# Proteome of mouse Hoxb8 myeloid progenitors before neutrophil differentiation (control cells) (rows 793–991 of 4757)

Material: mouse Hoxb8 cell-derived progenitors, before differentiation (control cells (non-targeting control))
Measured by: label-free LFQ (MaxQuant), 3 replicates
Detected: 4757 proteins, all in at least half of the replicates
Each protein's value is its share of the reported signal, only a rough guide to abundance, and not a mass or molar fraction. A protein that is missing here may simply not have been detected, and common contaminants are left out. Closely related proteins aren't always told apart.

| gene name | protein | amount (%) |
| --- | --- | --- |
| Znf207 | BUB3-interacting and GLEBS motif-containing protein ZNF207 | 0.024 |
| Itm2b | Integral membrane protein 2B | 0.024 |
| Eif5b | Eukaryotic translation initiation factor 5B | 0.024 |
| Cndp2 | Cytosolic non-specific dipeptidase | 0.024 |
| Ncstn | Nicastrin | 0.024 |
| Exoc8 | Exocyst complex component 8 | 0.024 |
| Chmp4b | Charged multivesicular body protein 4b | 0.024 |
| Mapre2 | Microtubule-associated protein RP/EB family member 2 | 0.024 |
| Sumo1 | Small ubiquitin-related modifier 1 | 0.023 |
| Acat1 | Acetyl-CoA acetyltransferase, mitochondrial | 0.023 |
| Sae1 | SUMO-activating enzyme subunit 1 | 0.023 |
| Ptprc | Receptor-type tyrosine-protein phosphatase C | 0.023 |
| Pfdn2 | Prefoldin subunit 2 | 0.023 |
| P10404 | MLV-related proviral Env polyprotein | 0.023 |
| Eif4e | Eukaryotic translation initiation factor 4E | 0.023 |
| Ncapd2 | Condensin complex subunit 1 | 0.023 |
| Hars1 | Histidine--tRNA ligase, cytoplasmic | 0.023 |
| Rbm8a | RNA-binding protein 8A | 0.023 |
| Kif11 | Kinesin-like protein KIF11 | 0.023 |
| RTRAF | RNA transcription, translation and transport factor protein | 0.023 |
| Cyc1 | Cytochrome c1, heme protein, mitochondrial | 0.023 |
| Prmt5 | Protein arginine N-methyltransferase 5 | 0.023 |
| Dbnl | Drebrin-like protein | 0.023 |
| Nup93 | Nuclear pore complex protein Nup93 | 0.023 |
| Tars1 | Threonine--tRNA ligase 1, cytoplasmic | 0.023 |
| Bdh1 | D-beta-hydroxybutyrate dehydrogenase, mitochondrial | 0.023 |
| Atp5mj | ATP synthase F(0) complex subunit j, mitochondrial | 0.023 |
| Cnbp | CCHC-type zinc finger nucleic acid binding protein | 0.023 |
| Atp1a1 | Sodium/potassium-transporting ATPase subunit alpha-1 | 0.023 |
| Nmral1 | NmrA-like family domain-containing protein 1 | 0.023 |
| Sar1a | Small COPII coat GTPase SAR1A | 0.023 |
| Snrpb2 | U2 small nuclear ribonucleoprotein B'' | 0.023 |
| Stt3a | Dolichyl-diphosphooligosaccharide--protein glycosyltransferase subunit STT3A | 0.023 |
| Lman1 | Protein ERGIC-53 | 0.023 |
| Cdc5l | Cell division cycle 5-like protein | 0.023 |
| Nop58 | Nucleolar protein 58 | 0.023 |
| Nisch | Nischarin | 0.023 |
| Mtap | S-methyl-5'-thioadenosine phosphorylase | 0.023 |
| Fcer1g | High affinity immunoglobulin epsilon receptor subunit gamma | 0.023 |
| Hat1 | Histone acetyltransferase type B catalytic subunit | 0.023 |
| Sdhb | Succinate dehydrogenase [ubiquinone] iron-sulfur subunit, mitochondrial | 0.022 |
| Otub1 | Ubiquitin thioesterase OTUB1 | 0.022 |
| Cherp | Calcium homeostasis endoplasmic reticulum protein | 0.022 |
| Uck2 | Uridine-cytidine kinase 2 | 0.022 |
| Sf3b2 | Splicing factor 3B subunit 2 | 0.022 |
| Psmd5 | 26S proteasome non-ATPase regulatory subunit 5 | 0.022 |
| Dazap1 | DAZ-associated protein 1 | 0.022 |
| Cnpy3 | Protein canopy homolog 3 | 0.022 |
| Sord | Sorbitol dehydrogenase | 0.022 |
| Eif4g1 | Eukaryotic translation initiation factor 4 gamma 1 | 0.022 |
| Gclm | Glutamate--cysteine ligase regulatory subunit | 0.022 |
| Bola2 | BolA-like protein 2 | 0.022 |
| Ptgs1 | Prostaglandin G/H synthase 1 | 0.022 |
| Nup155 | Nuclear pore complex protein Nup155 | 0.022 |
| Alg2 | Alpha-1,3/1,6-mannosyltransferase ALG2 | 0.022 |
| Ppat | Amidophosphoribosyltransferase | 0.022 |
| Gmps | GMP synthase [glutamine-hydrolyzing] | 0.022 |
| Rps29 | Small ribosomal subunit protein uS14 | 0.022 |
| Lap3 | Cytosol aminopeptidase | 0.022 |
| Sdf2l1 | Stromal cell-derived factor 2-like protein 1 | 0.022 |
| Pak2 | Serine/threonine-protein kinase PAK 2 | 0.022 |
| Cycs | Cytochrome c, somatic | 0.022 |
| Mogs | Mannosyl-oligosaccharide glucosidase | 0.022 |
| Rad23b | UV excision repair protein RAD23 homolog B | 0.022 |
| Psmb3 | Proteasome subunit beta type-3 | 0.022 |
| Cstf2 | Cleavage stimulation factor subunit 2 | 0.022 |
| Nars1 | Asparagine--tRNA ligase, cytoplasmic | 0.022 |
| Sec61a1/Sec61a2 | Protein transport protein Sec61 subunit alpha isoform 1 | 0.022 |
| Rpa2 | Replication protein A 32 kDa subunit | 0.022 |
| Rnps1 | RNA-binding protein with serine-rich domain 1 | 0.022 |
| Pin4 | Peptidyl-prolyl cis-trans isomerase NIMA-interacting 4 | 0.022 |
| Heatr1 | HEAT repeat-containing protein 1 | 0.022 |
| Dnajb11 | DnaJ homolog subfamily B member 11 | 0.022 |
| Nvl | Nuclear valosin-containing protein-like | 0.021 |
| Ube2m | NEDD8-conjugating enzyme Ubc12 | 0.021 |
| Hmga1 | High mobility group protein HMG-I/HMG-Y | 0.021 |
| Scamp3 | Secretory carrier-associated membrane protein 3 | 0.021 |
| H2-K1 | H-2 class I histocompatibility antigen, K-B alpha chain | 0.021 |
| Pbdc1 | Protein PBDC1 | 0.021 |
| Glo1 | Lactoylglutathione lyase | 0.021 |
| Pfdn6 | Prefoldin subunit 6 | 0.021 |
| Igf2bp3 | Insulin-like growth factor 2 mRNA-binding protein 3 | 0.021 |
| Prps2 | Ribose-phosphate pyrophosphokinase 2 | 0.021 |
| Twf2 | Twinfilin-2 | 0.021 |
| Ythdf2 | YTH domain-containing family protein 2 | 0.021 |
| Rbm25 | RNA-binding protein 25 | 0.021 |
| Echs1 | Enoyl-CoA hydratase, mitochondrial | 0.021 |
| Jpt2 | Jupiter microtubule associated homolog 2 | 0.021 |
| Rtn4 | Reticulon-4 | 0.021 |
| Lsm8 | U6 snRNA-associated Sm-like protein LSm8 | 0.021 |
| Gsto1 | Glutathione S-transferase omega-1 | 0.021 |
| Rnaset2b/Rnaset2a | Ribonuclease T2-B | 0.021 |
| Ndufb10 | NADH dehydrogenase [ubiquinone] 1 beta subcomplex subunit 10 | 0.021 |
| Rab2a | Ras-related protein Rab-2A | 0.021 |
| Srp54 | Signal recognition particle subunit SRP54 | 0.021 |
| Hk2 | Hexokinase-2 | 0.021 |
| Cnpy2 | Protein canopy homolog 2 | 0.021 |
| Cbx5 | Chromobox protein homolog 5 | 0.021 |
| Ranbp2 | E3 SUMO-protein ligase RanBP2 | 0.021 |
| Ap1b1 | AP-1 complex subunit beta-1 | 0.021 |
| Atp5mg | ATP synthase F(0) complex subunit g, mitochondrial | 0.021 |
| Hm13 | Signal peptide peptidase | 0.021 |
| Prps1 | Ribose-phosphate pyrophosphokinase 1 | 0.021 |
| Lamp1 | Lysosome-associated membrane glycoprotein 1 | 0.021 |
| Vbp1 | Prefoldin subunit 3 | 0.021 |
| Tomm34 | Mitochondrial import receptor subunit TOM34 | 0.021 |
| Surf4 | Surfeit locus protein 4 | 0.021 |
| Nipsnap3b | Protein NipSnap homolog 3B | 0.021 |
| Psmd3 | 26S proteasome non-ATPase regulatory subunit 3 | 0.021 |
| Fabp5 | Fatty acid-binding protein 5 | 0.021 |
| Adh5 | Alcohol dehydrogenase class-3 | 0.021 |
| Pck2 | Phosphoenolpyruvate carboxykinase [GTP], mitochondrial | 0.021 |
| Sf3a3 | Splicing factor 3A subunit 3 | 0.02 |
| Snrpa1 | U2 small nuclear ribonucleoprotein A' | 0.02 |
| Ptgr1 | Prostaglandin reductase 1 | 0.02 |
| Scamp2 | Secretory carrier-associated membrane protein 2 | 0.02 |
| Vapb | Vesicle-associated membrane protein-associated protein B | 0.02 |
| Pgp | Glycerol-3-phosphate phosphatase | 0.02 |
| Srp72 | Signal recognition particle subunit SRP72 | 0.02 |
| Atp2a2 | Sarcoplasmic/endoplasmic reticulum calcium ATPase 2 | 0.02 |
| Thrap3 | Thyroid hormone receptor-associated protein 3 | 0.02 |
| Acyp1 | Acylphosphatase-1 | 0.02 |
| Srrt | Serrate RNA effector molecule homolog | 0.02 |
| Smchd1 | Structural maintenance of chromosomes flexible hinge domain-containing protein 1 | 0.02 |
| Lrpap1 | Alpha-2-macroglobulin receptor-associated protein | 0.02 |
| Psmc5 | 26S proteasome regulatory subunit 8 | 0.02 |
| Pdap1 | 28 kDa heat- and acid-stable phosphoprotein | 0.02 |
| Qars1 | Glutamine--tRNA ligase | 0.02 |
| Nmt1 | Glycylpeptide N-tetradecanoyltransferase 1 | 0.02 |
| Trmt1l | tRNA (guanine(27)-N(2))-dimethyltransferase | 0.02 |
| Flii | Protein flightless-1 homolog | 0.02 |
| Pdcd6ip | Programmed cell death 6-interacting protein | 0.02 |
| Dync1h1 | Cytoplasmic dynein 1 heavy chain 1 | 0.02 |
| Ndufa10 | NADH dehydrogenase [ubiquinone] 1 alpha subcomplex subunit 10, mitochondrial | 0.02 |
| Ncapg | Non-SMC condensin I complex, subunit G | 0.02 |
| Drg1 | Developmentally-regulated GTP-binding protein 1 | 0.02 |
| Luc7l3 | Luc7-like protein 3 | 0.02 |
| Safb | Scaffold attachment factor B1 | 0.02 |
| Hspa14 | Heat shock 70 kDa protein 14 | 0.02 |
| Hadhb | Trifunctional enzyme subunit beta, mitochondrial | 0.02 |
| Dpp3 | Dipeptidyl peptidase 3 | 0.02 |
| Osbpl8 | Oxysterol-binding protein-related protein 8 | 0.02 |
| Myo1g | Unconventional myosin-Ig | 0.02 |
| Plod3 | Multifunctional procollagen lysine hydroxylase and glycosyltransferase LH3 | 0.02 |
| Eif4b | Eukaryotic translation initiation factor 4B | 0.02 |
| Nedd4 | E3 ubiquitin-protein ligase NEDD4 | 0.019 |
| Snrnp70 | U1 small nuclear ribonucleoprotein 70 kDa | 0.019 |
| Ube2c | Ubiquitin-conjugating enzyme E2 C | 0.019 |
| Raver1 | Ribonucleoprotein PTB-binding 1 | 0.019 |
| Uchl3/Uchl4 | Ubiquitin carboxyl-terminal hydrolase isozyme L3 | 0.019 |
| Eml4 | Echinoderm microtubule-associated protein-like 4 | 0.019 |
| Pnp | Purine nucleoside phosphorylase | 0.019 |
| Man2b1 | Lysosomal alpha-mannosidase | 0.019 |
| Tma7 | Translation machinery-associated protein 7 | 0.019 |
| Adk | Adenosine kinase | 0.019 |
| Gbf1 | Golgi-specific brefeldin A-resistance guanine nucleotide exchange factor 1 | 0.019 |
| Rfc4 | Replication factor C subunit 4 | 0.019 |
| Smu1 | WD40 repeat-containing protein SMU1 | 0.019 |
| Edc4 | Enhancer of mRNA-decapping protein 4 | 0.019 |
| Kpna1 | Importin subunit alpha-5 | 0.019 |
| Bak1 | Bcl-2 homologous antagonist/killer | 0.019 |
| Galk1 | Galactokinase | 0.019 |
| Spcs1 | Signal peptidase complex subunit 1 | 0.019 |
| Pmpca | Mitochondrial-processing peptidase subunit alpha | 0.019 |
| Erp44 | Endoplasmic reticulum resident protein 44 | 0.019 |
| Cers2 | Ceramide synthase 2 | 0.019 |
| Nudt5 | ADP-sugar pyrophosphatase | 0.019 |
| Iars2 | Isoleucine--tRNA ligase, mitochondrial | 0.019 |
| Stk26 | Serine/threonine-protein kinase 26 | 0.019 |
| Ipo7 | Importin-7 | 0.019 |
| Esd | S-formylglutathione hydrolase | 0.019 |
| Smarca5 | SWI/SNF-related matrix-associated actin-dependent regulator of chromatin subfamily A member 5 | 0.019 |
| Csde1 | Cold shock domain-containing protein E1 | 0.019 |
| Xpnpep1 | Xaa-Pro aminopeptidase 1 | 0.019 |
| Ppil1 | Peptidyl-prolyl cis-trans isomerase-like 1 | 0.019 |
| G6pdx | Glucose-6-phosphate 1-dehydrogenase X | 0.019 |
| Cope | Coatomer subunit epsilon | 0.019 |
| Pfdn5 | Prefoldin subunit 5 | 0.019 |
| Cand1 | Cullin-associated NEDD8-dissociated protein 1 | 0.019 |
| Ilf3 | Interleukin enhancer-binding factor 3 | 0.019 |
| Msh6 | DNA mismatch repair protein Msh6 | 0.019 |
| Timm50 | Mitochondrial import inner membrane translocase subunit TIM50 | 0.019 |
| Acaa2 | 3-ketoacyl-CoA thiolase, mitochondrial | 0.019 |
| Mycbp | c-Myc-binding protein | 0.019 |
| Cops3 | COP9 signalosome complex subunit 3 | 0.019 |
| Abce1 | ATP-binding cassette sub-family E member 1 | 0.019 |
| Ndufb11 | NADH dehydrogenase [ubiquinone] 1 beta subcomplex subunit 11, mitochondrial | 0.019 |
| Qdpr | Dihydropteridine reductase | 0.019 |
| Cmpk1 | UMP-CMP kinase | 0.019 |
| Ero1a | ERO1-like protein alpha | 0.019 |
| Gsn | Gelsolin | 0.019 |
| Septin11 | Septin-11 | 0.019 |
| Bccip | BRCA2 and CDKN1A-interacting protein | 0.018 |
| Cops2 | COP9 signalosome complex subunit 2 | 0.018 |
| Snrpf | Small nuclear ribonucleoprotein F | 0.018 |
| Rprd1b | Regulation of nuclear pre-mRNA domain-containing protein 1B | 0.018 |
| Puf60 | Poly(U)-binding-splicing factor PUF60 | 0.018 |
| Septin9 | Septin-9 | 0.018 |
| Snx3 | Sorting nexin-3 | 0.018 |